== Cell-free culture medium incubated for 10 hours as a control for mouse CD8+ T cell cultures ==

This is T cell culture medium that was kept in the incubator for 10 hours with no cells in it. It serves as the baseline for medium in which activated mouse OT-I CD8+ T cells were grown, so that changes caused by the cells can be told apart from changes that happen in medium on its own. Metabolites were extracted with acetonitrile, filtered to remove proteins, and measured with a targeted panel.

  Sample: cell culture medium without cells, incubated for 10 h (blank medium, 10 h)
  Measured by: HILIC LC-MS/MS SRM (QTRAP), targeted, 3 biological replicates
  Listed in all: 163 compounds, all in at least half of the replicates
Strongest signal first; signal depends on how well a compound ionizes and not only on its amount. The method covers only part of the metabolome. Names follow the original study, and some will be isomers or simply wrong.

  Lactic acid
  Arginine
  Leucine or Isoleucine
  Glutamine
  Nicotinamide
  Glutamic acid
  Histidine
  Urea
  Aspartic acid
  Cystine
  Asparagine
  Pyridoxine
  Serine
  Phenylalanine
  Hydroxyproline
  Creatinine
  Methylhistidine
  Threonine
  Biotin
  Guanidinosuccinic acid
  N6-Acetyllysine
  Citric acid or Isocitric acid
  Pantothenic acid
  Pyroglutamic acid
  Methionine
  Proline
  Lysine
  Fumaric acid
  Thiamine
  Maleic acid
  2-Oxoisovaleric acid
  Methylmalonic acid
  Carnitine
  Glycerophosphocholine
  Succinic acid
  Citric acid
  Orotic acid
  N-Acetylornithine
  Malic acid
  Citrulline
  Alanine
  N-Acetylglutamic acid
  GMP
  Creatine
  Ornithine
  Tryptophan
  Sarcosine
  N-Acetylglutamine
  Dimethylarginine
  Xanthine
  Methylnicotinamide
  Allantoin
  Valine
  Dihydroorotic acid
  Hypoxanthine
  Glucosamine
  2-Hydroxyglutaric acid
  dTMP
  1-Pyrroline-5-carboxylic acid
  Tyrosine
  Methionine sulfoxide
  ADP
  dGDP
  4-Hydroxybenzoic acid
  Ribose phosphate
  3-Methylphenylacetic acid
  Citramalic acid
  Cysteine
  Thymine
  Hydroxyphenylacetic acid
  Glucose
  Uric acid
  Aconitic acid
  Imidazoleacetic acid
  Shikimic acid
  UDP-glucose
  Cytidine
  Imidazole
  Riboflavin
  Quinolinic acid
  UDP-N-acetylglucosamine
  1,3-Bisphosphoglyceric acid
  2-Isopropylmalic acid
  Acetylphosphate
  Folic acid
  Ethanolamine
  Purine
  Aminoadipic acid
  myo-Inositol
  S-Ribosylhomocysteine
  Uracil
  Glyceric acid
  O-Acetylserine
  Adenine
  Uridine
  S-Methylcysteine
  Citraconic acid
  Isocitric acid
  4-Aminobenzoic acid
  Cystathionine
  Anthranilic acid
  ATP
  Pyruvic acid
  Indole-3-carboxylic acid
  Oxaloacetic acid
  Argininosuccinic acid
  Ascorbic acid
  Indole
  Phosphoenolpyruvic acid
  Glucose 1-phosphate
  Xanthurenic acid
  Cholesterol sulfate
  Shikimate 3-phosphate
  Nicotinic acid
  Taurine
  Pyrophosphate
  Glutathione
  Homocysteine
  2-Oxobutanoic acid
  Octulose 1,8-bisphosphate
  Acetoacetic acid
  Glycine
  7-Methylguanosine
  Kynurenine
  CMP
  N-Carbamoylaspartic acid
  Homoserine
  6-Phosphogluconic acid
  Fructose 1,6-bisphosphate
  N-Acetylalanine
  Spermidine
  FMN
  Octulose phosphate
  Inosine
  Carbamoyl phosphate
  Guanosine
  3-Methylthiopropionic acid
  Fructose 6-phosphate
  Cytosine
  1-Methyladenosine
  5'-Methylthioadenosine
  Phenyllactic acid
  GABA
  Hydroxyisocaproic acid
  Atrolactic acid
  dUMP
  Deoxyguanosine
  Trehalose 6-phosphate
  Deoxyinosine
  Farnesyl pyrophosphate
  Adenosine
  5-Methyltetrahydrofolic acid
  GTP
  Deoxyuridine
  Coenzyme A
  Prephenic acid
  S-Adenosylmethioninamine
  NMN
  Glucosamine 1-phosphate
  Deoxyadenosine
  2-Oxohexanoic acid
  Histidinol
  Acadesine

Medium amino acids such as arginine, leucine/isoleucine, glutamine and histidine rank near the top, together with water-soluble vitamins including nicotinamide, pyridoxine and biotin. Lactate, urea and creatinine are not standard medium ingredients and most likely come from serum added to the medium. Compounds ionize very differently, so glucose, a major medium component, ranks low because it is poorly detected and not because it is scarce.